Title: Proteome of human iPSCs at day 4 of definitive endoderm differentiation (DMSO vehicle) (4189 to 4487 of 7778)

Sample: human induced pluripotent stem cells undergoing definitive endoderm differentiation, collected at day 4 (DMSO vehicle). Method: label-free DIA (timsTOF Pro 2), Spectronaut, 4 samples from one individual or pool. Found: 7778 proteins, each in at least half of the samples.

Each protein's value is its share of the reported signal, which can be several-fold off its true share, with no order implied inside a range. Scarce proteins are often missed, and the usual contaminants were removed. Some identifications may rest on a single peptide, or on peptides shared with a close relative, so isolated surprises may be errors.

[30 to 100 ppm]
AGO3 (Protein argonaute-3) [Q9H9G7]; AKAP9 (A-kinase anchor protein 9) [Q99996]; ALG12 (Dol-P-Man:Man(7)GlcNAc(2)-PP-Dol alpha-1,6-mannosyltransferase) [Q9BV10]; AMZ2 (Archaemetzincin-2) [Q86W34]; ANK2 (Ankyrin-2) [Q01484]; ANKLE2 (Ankyrin repeat and LEM domain-containing protein 2) [Q86XL3]; AP2S1 (AP-2 complex subunit sigma) [P53680]; ARHGAP35 (Rho GTPase-activating protein 35) [Q9NRY4]; ARHGAP42 (Rho GTPase-activating protein 42) [A6NI28]; ARHGEF40 (Rho guanine nucleotide exchange factor 40) [Q8TER5]; ARID1B (AT-rich interactive domain-containing protein 1B) [Q8NFD5]; ARID4A (AT-rich interactive domain-containing protein 4A) [P29374]; ARMCX2 (Armadillo repeat-containing X-linked protein 2) [Q7L311]; ARSB (Arylsulfatase B) [P15848]; ATG101 (Autophagy-related protein 101) [Q9BSB4]; AURKA (Aurora kinase A) [O14965]; B3GNT2 (N-acetyllactosaminide beta-1,3-N-acetylglucosaminyltransferase 2) [Q9NY97]; B3GNT7 (UDP-GlcNAc:betaGal beta-1,3-N-acetylglucosaminyltransferase 7) [Q8NFL0]; BAG5 (BAG family molecular chaperone regulator 5) [Q9UL15]; BANF1 (Barrier-to-autointegration factor) [O75531]; BCAM (Basal cell adhesion molecule) [P50895]; BCL10 (B-cell lymphoma/leukemia 10) [O95999]; BNIP1 (Vesicle transport protein SEC20) [Q12981]; BORCS6 (BLOC-1-related complex subunit 6) [Q96GS4]; BPHL (Serine hydrolase BPHL) [Q86WA6].
BRSK2 (Serine/threonine-protein kinase BRSK2) [Q8IWQ3]; BUD13 (BUD13 homolog) [Q9BRD0]; C2orf69 (Mitochondrial protein C2orf69) [Q8N8R5]; C9orf78 (Splicing factor C9orf78) [Q9NZ63]; CCNA2 (Cyclin-A2) [P20248]; CD63 (CD63 antigen) [P08962]; CDC27 (Cell division cycle protein 27 homolog) [P30260]; CDCA5 (Sororin) [Q96FF9]; CDYL (Chromodomain Y-like protein) [Q9Y232]; CEMIP2 (Cell surface hyaluronidase CEMIP2) [Q9UHN6]; CENATAC (Centrosomal AT-AC splicing factor) [Q86UT8]; CHL1 (Neural cell adhesion molecule L1-like protein) [O00533]; CKMT1A (Creatine kinase U-type, mitochondrial) [P12532]; CLCN7 (H(+)/Cl(-) exchange transporter 7) [P51798]; CLN8 (Protein CLN8) [Q9UBY8]; CNOT11 (CCR4-NOT transcription complex subunit 11) [Q9UKZ1]; COL4A5 (Collagen alpha-5(IV) chain) [P29400]; COL6A1 (Collagen alpha-1(VI) chain) [P12109]; CRABP2 (Cellular retinoic acid-binding protein 2) [P29373]; CRAT (Carnitine O-acetyltransferase) [P43155]; CRELD2 (Protein disulfide isomerase CRELD2) [Q6UXH1]; CST1 (Cystatin-SN) [P01037]; CWC15 (Spliceosome-associated protein CWC15 homolog) [Q9P013]; CYHR1 (Cysteine and histidine-rich protein 1) [Q6ZMK1]; CYP27A1 (Sterol 26-hydroxylase, mitochondrial) [Q02318].
DEPDC1B (DEP domain-containing protein 1B) [Q8WUY9]; DLG3 (Disks large homolog 3) [Q92796]; DMAP1 (DNA methyltransferase 1-associated protein 1) [Q9NPF5]; DSN1 (Kinetochore-associated protein DSN1 homolog) [Q9H410]; DUS2 (tRNA-dihydrouridine(20) synthase [NAD(P)+]-like) [Q9NX74]; DUS3L (tRNA-dihydrouridine(47) synthase [NAD(P)(+)]-like) [Q96G46]; DYNLL2 (Dynein light chain 2, cytoplasmic) [Q96FJ2]; DYNLT1 (Dynein light chain Tctex-type 1) [P63172]; EBNA1BP2 (Probable rRNA-processing protein EBP2) [Q99848]; EEF1AKMT2 (EEF1A lysine methyltransferase 2) [Q5JPI9]; EIF1AD (Probable RNA-binding protein EIF1AD) [Q8N9N8]; EIF2AK4 (eIF-2-alpha kinase GCN2) [Q9P2K8]; ELMO2 (Engulfment and cell motility protein 2) [Q96JJ3]; ELP5 (Elongator complex protein 5) [Q8TE02]; ERMP1 (Endoplasmic reticulum metallopeptidase 1) [Q7Z2K6]; ERVS71-1 (Endogenous retrovirus group S71 member 1 Env polyprotein) [P61550]; ESF1 (ESF1 homolog) [Q9H501]; EXOG (Nuclease EXOG, mitochondrial) [Q9Y2C4]; EXTL2 (Exostosin-like 2) [Q9UBQ6]; FAM120C (Constitutive coactivator of PPAR-gamma-like protein 2) [Q9NX05]; FAM222B (Protein FAM222B) [Q8WU58]; FAM83H (Protein FAM83H) [Q6ZRV2]; FDXR (NADPH:adrenodoxin oxidoreductase, mitochondrial) [P22570]; FGF2 (Fibroblast growth factor 2) [P09038]; FKBP7 (Peptidyl-prolyl cis-trans isomerase FKBP7) [Q9Y680].
FLAD1 (FAD synthase) [Q8NFF5]; FRZB (Secreted frizzled-related protein 3) [Q92765]; GBA1 (Lysosomal acid glucosylceramidase) [P04062]; GCC2 (GRIP and coiled-coil domain-containing protein 2) [Q8IWJ2]; GLRX (Glutaredoxin-1) [P35754]; GLRX5 (Glutaredoxin-related protein 5, mitochondrial) [Q86SX6]; GOLGA3 (Golgin subfamily A member 3) [Q08378]; GPAT4 (Glycerol-3-phosphate acyltransferase 4) [Q86UL3]; GPM6B (Neuronal membrane glycoprotein M6-b) [Q13491]; GPX7 (Glutathione peroxidase 7) [Q96SL4]; GREB1L (GREB1-like protein) [Q9C091]; GSDMD (Gasdermin-D) [P57764]; GTF2H4 (General transcription factor IIH subunit 4) [Q92759]; HCCS (Holocytochrome c-type synthase) [P53701]; HEXB (Beta-hexosaminidase subunit beta) [P07686]; HGH1 (Protein HGH1 homolog) [Q9BTY7]; HIRA (Protein HIRA) [P54198]; HMG20B (SWI/SNF-related matrix-associated actin-dependent regulator of chromatin subfamily E member 1-related) [Q9P0W2]; HMGN5 (High mobility group nucleosome-binding domain-containing protein 5) [P82970]; HNF1B (Hepatocyte nuclear factor 1-beta) [P35680]; IFT22 (Intraflagellar transport protein 22 homolog) [Q9H7X7]; IFT25 (Intraflagellar transport protein 25 homolog) [Q9Y547]; IKBKB (Inhibitor of nuclear factor kappa-B kinase subunit beta) [O14920]; INTS1 (Integrator complex subunit 1) [Q8N201]; INTS6 (Integrator complex subunit 6) [Q9UL03].
IPO8 (Importin-8) [O15397]; ISOC2 (Isochorismatase domain-containing protein 2) [Q96AB3]; ISY1 (Pre-mRNA-splicing factor ISY1 homolog) [Q9ULR0]; ITGA6 (Integrin alpha-6) [P23229]; ITM2B (Integral membrane protein 2B) [Q9Y287]; ITSN2 (Intersectin-2) [Q9NZM3]; JUND (Transcription factor JunD) [P17535]; KANSL3 (KAT8 regulatory NSL complex subunit 3) [Q9P2N6]; KATNA1 (Katanin p60 ATPase-containing subunit A1) [O75449]; KDM5B (Lysine-specific demethylase 5B) [Q9UGL1]; KDM5D (Lysine-specific demethylase 5D) [Q9BY66]; KIF23 (Kinesin-like protein KIF23) [Q02241]; LAD1 (Ladinin-1) [O00515]; LAMB2 (Laminin subunit beta-2) [P55268]; LIMK1 (LIM domain kinase 1) [P53667]; LIPA (Lysosomal acid lipase/cholesteryl ester hydrolase) [P38571]; LITAF (Lipopolysaccharide-induced tumor necrosis factor-alpha factor) [Q99732]; LMF2 (Lipase maturation factor 2) [Q9BU23]; LSM14A (Protein LSM14 homolog A) [Q8ND56]; MAGED1 (Melanoma-associated antigen D1) [Q9Y5V3]; MAP3K4 (Mitogen-activated protein kinase kinase kinase 4) [Q9Y6R4]; MAPRE3 (Microtubule-associated protein RP/EB family member 3) [Q9UPY8]; MAZ (Myc-associated zinc finger protein) [P56270]; MBD3 (Methyl-CpG-binding domain protein 3) [O95983]; MBTD1 (MBT domain-containing protein 1) [Q05BQ5].
MED23 (Mediator of RNA polymerase II transcription subunit 23) [Q9ULK4]; MED8 (Mediator of RNA polymerase II transcription subunit 8) [Q96G25]; MEPCE (7SK snRNA methylphosphate capping enzyme) [Q7L2J0]; MGA (MAX gene-associated protein) [Q8IWI9]; MID1IP1 (Mid1-interacting protein 1) [Q9NPA3]; MIF4GD (MIF4G domain-containing protein) [A9UHW6]; MLF2 (Myeloid leukemia factor 2) [Q15773]; MMGT1 (ER membrane protein complex subunit 5) [Q8N4V1]; MMP25 (Matrix metalloproteinase-25) [Q9NPA2]; MPRIP (Myosin phosphatase Rho-interacting protein) [Q6WCQ1]; MPV17L2 (Mpv17-like protein 2) [Q567V2]; MRGBP (MRG/MORF4L-binding protein) [Q9NV56]; MRPL16 (Large ribosomal subunit protein uL16m) [Q9NX20]; MRPL51 (Large ribosomal subunit protein mL51) [Q4U2R6]; MRPL53 (Large ribosomal subunit protein mL53) [Q96EL3]; MRPL55 (Large ribosomal subunit protein mL55) [Q7Z7F7]; MRPS18B (Small ribosomal subunit protein mS40) [Q9Y676]; MTMR12 (Myotubularin-related protein 12) [Q9C0I1]; NAA38 (N-alpha-acetyltransferase 38, NatC auxiliary subunit) [Q9BRA0]; NADSYN1 (Glutamine-dependent NAD(+) synthetase) [Q6IA69]; NAGLU (Alpha-N-acetylglucosaminidase) [P54802]; NCAPG2 (Condensin-2 complex subunit G2) [Q86XI2]; NCK2 (Cytoplasmic protein NCK2) [O43639]; NDUFB1 (NADH dehydrogenase [ubiquinone] 1 beta subcomplex subunit 1) [O75438]; NDUFB8 (NADH dehydrogenase [ubiquinone] 1 beta subcomplex subunit 8, mitochondrial) [O95169].
NDUFS6 (NADH dehydrogenase [ubiquinone] iron-sulfur protein 6, mitochondrial) [O75380]; NECTIN1 (Nectin-1) [Q15223]; NFASC (Neurofascin) [O94856]; NFATC2IP (NFATC2-interacting protein) [Q8NCF5]; NFRKB (Nuclear factor related to kappa-B-binding protein) [Q6P4R8]; NFXL1 (NF-X1-type zinc finger protein NFXL1) [Q6ZNB6]; NMD3 (60S ribosomal export protein NMD3) [Q96D46]; NME6 (Nucleoside diphosphate kinase 6) [O75414]; NOL6 (Nucleolar protein 6) [Q9H6R4]; NOTCH2 (Neurogenic locus notch homolog protein 2) [Q04721]; NSD2 (Histone-lysine N-methyltransferase NSD2) [O96028]; NSMCE4A (Non-structural maintenance of chromosomes element 4 homolog A) [Q9NXX6]; NSUN5P1 (Putative NOL1/NOP2/Sun domain family member 5B) [Q3KNT7]; NUDT12 (NAD-capped RNA hydrolase NUDT12) [Q9BQG2]; ODR4 (Protein odr-4 homolog) [Q5SWX8]; OSBPL10 (Oxysterol-binding protein-related protein 10) [Q9BXB5]; OSTM1 (Osteopetrosis-associated transmembrane protein 1) [Q86WC4]; OTX2 (Homeobox protein OTX2) [P32243]; P3H3 (Prolyl 3-hydroxylase 3) [Q8IVL6]; PANK4 (4'-phosphopantetheine phosphatase) [Q9NVE7]; PAXX (Protein PAXX) [Q9BUH6]; PCNT (Pericentrin) [O95613]; PCYT1A (Choline-phosphate cytidylyltransferase A) [P49585]; PCYT2 (Ethanolamine-phosphate cytidylyltransferase) [Q99447]; PDE5A (cGMP-specific 3',5'-cyclic phosphodiesterase) [O76074].
PEDS1 (Plasmanylethanolamine desaturase 1) [A5PLL7]; PEX11B (Peroxisomal membrane protein 11B) [O96011]; PFKFB4 (6-phosphofructo-2-kinase/fructose-2,6-bisphosphatase 4) [Q16877]; PHLDB1 (Pleckstrin homology-like domain family B member 1) [Q86UU1]; PIGK (GPI-anchor transamidase) [Q92643]; PIP4K2A (Phosphatidylinositol 5-phosphate 4-kinase type-2 alpha) [P48426]; PLPP6 (Polyisoprenoid diphosphate/phosphate phosphohydrolase PLPP6) [Q8IY26]; PMS1 (PMS1 protein homolog 1) [P54277]; PMS2 (Mismatch repair endonuclease PMS2) [P54278]; POFUT1 (GDP-fucose protein O-fucosyltransferase 1) [Q9H488]; POGLUT3 (Protein O-glucosyltransferase 3) [Q7Z4H8]; POLB (DNA polymerase beta) [P06746]; POLD2 (DNA polymerase delta subunit 2) [P49005]; POLI (DNA polymerase iota) [Q9UNA4]; POLR3A (DNA-directed RNA polymerase III subunit RPC1) [O14802]; PPAN (Suppressor of SWI4 1 homolog) [Q9NQ55]; PPCDC (Phosphopantothenoylcysteine decarboxylase) [Q96CD2]; PPFIBP1 (Liprin-beta-1) [Q86W92]; PPIF (Peptidyl-prolyl cis-trans isomerase F, mitochondrial) [P30405]; PPIL3 (Peptidyl-prolyl cis-trans isomerase-like 3) [Q9H2H8]; PPIL4 (Peptidyl-prolyl cis-trans isomerase-like 4) [Q8WUA2]; PROSER2 (Proline and serine-rich protein 2) [Q86WR7]; PRTG (Protogenin) [Q2VWP7]; PSAPL1 (Proactivator polypeptide-like 1) [Q6NUJ1]; PTGR2 (Prostaglandin reductase 2) [Q8N8N7].
PTPRM (Receptor-type tyrosine-protein phosphatase mu) [P28827]; QPCTL (Glutaminyl-peptide cyclotransferase-like protein) [Q9NXS2]; RAB15 (Ras-related protein Rab-15) [P59190]; RAB22A (Ras-related protein Rab-22A) [Q9UL26]; RASGRP1 (RAS guanyl-releasing protein 1) [O95267]; RASSF8 (Ras association domain-containing protein 8) [Q8NHQ8]; RBBP6 (E3 ubiquitin-protein ligase RBBP6) [Q7Z6E9]; RBM27 (RNA-binding protein 27) [Q9P2N5]; RBM33 (RNA-binding protein 33) [Q96EV2]; RBM38 (RNA-binding protein 38) [Q9H0Z9]; RBM7 (RNA-binding protein 7) [Q9Y580]; RBPJ (Recombining binding protein suppressor of hairless) [Q06330]; RCE1 (CAAX prenyl protease 2) [Q9Y256]; RELCH (RAB11-binding protein RELCH) [Q9P260]; RFC2 (Replication factor C subunit 2) [P35250]; RMND1 (Required for meiotic nuclear division protein 1 homolog) [Q9NWS8]; RNPC3 (RNA-binding region-containing protein 3) [Q96LT9]; RPL37 (Large ribosomal subunit protein eL37) [P61927]; RPP38 (Ribonuclease P protein subunit p38) [P78345]; RPRD2 (Regulation of nuclear pre-mRNA domain-containing protein 2) [Q5VT52]; RPTOR (Regulatory-associated protein of mTOR) [Q8N122]; RRP1 (Ribosomal RNA processing protein 1 homolog A) [P56182]; RSL24D1 (Probable ribosome biogenesis protein RLP24) [Q9UHA3]; RTF2 (Replication termination factor 2) [Q9BY42]; RUFY3 (Protein RUFY3) [Q7L099].
RWDD1 (RWD domain-containing protein 1) [Q9H446]; SAAL1 (Protein SAAL1) [Q96ER3]; SAR1B (Small COPII coat GTPase SAR1B) [Q9Y6B6]; SCAP (Sterol regulatory element-binding protein cleavage-activating protein) [Q12770]; SEPTIN6 (Septin-6) [Q14141]; SETD7 (Histone-lysine N-methyltransferase SETD7) [Q8WTS6]; SH3BGRL2 (SH3 domain-binding glutamic acid-rich-like protein 2) [Q9UJC5]; SH3BP1 (SH3 domain-binding protein 1) [Q9Y3L3]; SLC12A9 (Solute carrier family 12 member 9) [Q9BXP2]; SLC19A1 (Reduced folate transporter) [P41440]; SLC20A2 (Sodium-dependent phosphate transporter 2) [Q08357]; SLC25A17 (Peroxisomal membrane protein PMP34) [O43808]; SLC29A1 (Equilibrative nucleoside transporter 1) [Q99808]; SLC31A1 (High affinity copper uptake protein 1) [O15431]; SLC37A4 (Glucose-6-phosphate exchanger SLC37A4) [O43826]; SLC5A3 (Sodium/myo-inositol cotransporter) [P53794]; SLC7A3 (Cationic amino acid transporter 3) [Q8WY07]; SLMAP (Sarcolemmal membrane-associated protein) [Q14BN4]; SNIP1 (Smad nuclear-interacting protein 1) [Q8TAD8]; SNX30 (Sorting nexin-30) [Q5VWJ9]; SPAST (Spastin) [Q9UBP0]; SRGAP2 (SLIT-ROBO Rho GTPase-activating protein 2) [O75044]; STARD7 (StAR-related lipid transfer protein 7, mitochondrial) [Q9NQZ5]; STK17A (Serine/threonine-protein kinase 17A) [Q9UEE5]; STK39 (STE20/SPS1-related proline-alanine-rich protein kinase) [Q9UEW8].
SUZ12 (Polycomb protein SUZ12) [Q15022]; TDRP (Testis development-related protein) [Q86YL5]; TERF2IP (Telomeric repeat-binding factor 2-interacting protein 1) [Q9NYB0]; TGS1 (Trimethylguanosine synthase) [Q96RS0]; THTPA (Thiamine-triphosphatase) [Q9BU02]; THY1 (Thy-1 membrane glycoprotein) [P04216]; TMED1 (Transmembrane emp24 domain-containing protein 1) [Q13445]; TMEM161A (Transmembrane protein 161A) [Q9NX61]; TMEM63B (Mechanosensitive cation channel TMEM63B) [Q5T3F8]; TPX2 (Targeting protein for Xklp2) [Q9ULW0]; TRAPPC1 (Trafficking protein particle complex subunit 1) [Q9Y5R8]; TRAPPC6B (Trafficking protein particle complex subunit 6B) [Q86SZ2]; TRAPPC9 (Trafficking protein particle complex subunit 9) [Q96Q05]; TRIM26 (Tripartite motif-containing protein 26) [Q12899]; TRMT2A (tRNA (uracil-5-)-methyltransferase homolog A) [Q8IZ69]; TSEN2 (tRNA-splicing endonuclease subunit Sen2) [Q8NCE0]; TSEN34 (tRNA-splicing endonuclease subunit Sen34) [Q9BSV6]; TTC28 (Tetratricopeptide repeat protein 28) [Q96AY4]; TTL (Tubulin--tyrosine ligase) [Q8NG68]; TTLL4 (Tubulin monoglutamylase TTLL4) [Q14679]; TUBGCP3 (Gamma-tubulin complex component 3) [Q96CW5]; UCK1 (Uridine-cytidine kinase 1) [Q9HA47]; UCKL1 (Uridine-cytidine kinase-like 1) [Q9NWZ5]; UTP25 (U3 small nucleolar RNA-associated protein 25 homolog) [Q68CQ4]; VCPIP1 (Deubiquitinating protein VCPIP1) [Q96JH7].
VEZF1 (Vascular endothelial zinc finger 1) [Q14119]; VPS35L (VPS35 endosomal protein-sorting factor-like) [Q7Z3J2]; VPS37B (Vacuolar protein sorting-associated protein 37B) [Q9H9H4]; VPS39 (Vam6/Vps39-like protein) [Q96JC1]; VPS45 (Vacuolar protein sorting-associated protein 45) [Q9NRW7]; VWA8 (von Willebrand factor A domain-containing protein 8) [A3KMH1]; WDR45B (WD repeat domain phosphoinositide-interacting protein 3) [Q5MNZ6]; XRCC3 (DNA repair protein XRCC3) [O43542]; YEATS4 (YEATS domain-containing protein 4) [O95619]; YY1 (Transcriptional repressor protein YY1) [P25490]; ZBTB9 (Zinc finger and BTB domain-containing protein 9) [Q96C00]; ZC3H11A (Zinc finger CCCH domain-containing protein 11A) [O75152]; ZC3H18 (Zinc finger CCCH domain-containing protein 18) [Q86VM9]; ZC3HAV1L (Zinc finger CCCH-type antiviral protein 1-like) [Q96H79]; ZDHHC13 (Palmitoyltransferase ZDHHC13) [Q8IUH4]; ZDHHC17 (Palmitoyltransferase ZDHHC17) [Q8IUH5]; ZFAND6 (AN1-type zinc finger protein 6) [Q6FIF0]; ZFC3H1 (Zinc finger C3H1 domain-containing protein) [O60293]; ZFP36L2 (mRNA decay activator protein ZFP36L2) [P47974]; ZNF24 (Zinc finger protein 24) [P17028]; ZNF706 (Zinc finger protein 706) [Q9Y5V0]; ZNF93 (Zinc finger protein 93) [P35789]; ZNHIT2 (Zinc finger HIT domain-containing protein 2) [Q9UHR6]; ZNRD2 (Protein ZNRD2) [O60232].